== Plasmodium falciparum 40S ribosomal protein S18, putative (PF3D7_1126200) ==

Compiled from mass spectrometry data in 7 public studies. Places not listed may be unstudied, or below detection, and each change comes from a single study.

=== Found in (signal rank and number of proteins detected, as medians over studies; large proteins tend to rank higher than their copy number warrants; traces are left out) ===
- asexual blood stage (Plasmodium falciparum with Homo sapiens)  no. 36 of 5900 (1 study)
- gametocytes  no. 76 of 4300 (1 study)
- cultured cells  no. 98 of 3500 (3 studies, 18 to 220)
- stage V gametocytes  no. 100 of 2300 (1 study)
- cultured cells (Plasmodium falciparum with Homo sapiens)  no. 120 of 2500 (1 study)

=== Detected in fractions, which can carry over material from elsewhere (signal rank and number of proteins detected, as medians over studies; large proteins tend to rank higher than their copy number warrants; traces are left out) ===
- gametocytes, 45-60% sucrose fraction  no. 76 of 1700 (1 study)
- gametocytes, 35-45% sucrose fraction  no. 120 of 1700 (1 study)
- gametocytes, 25-35% sucrose fraction  no. 140 of 1600 (1 study)